Xenopus tropicalis NADH dehydrogenase [ubiquinone] iron-sulfur protein 3, mitochondrial (ndufs3)

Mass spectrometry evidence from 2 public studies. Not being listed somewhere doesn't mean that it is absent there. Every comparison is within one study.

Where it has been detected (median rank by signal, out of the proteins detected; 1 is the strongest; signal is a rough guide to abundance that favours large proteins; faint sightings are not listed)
• embryo | #330 of 1900 (1 study)
• back skin | #1000 of 2100 (1 study)
• toe tip | #1100 of 2300 (1 study)
• toe tip with claw | #1200 of 2100 (1 study)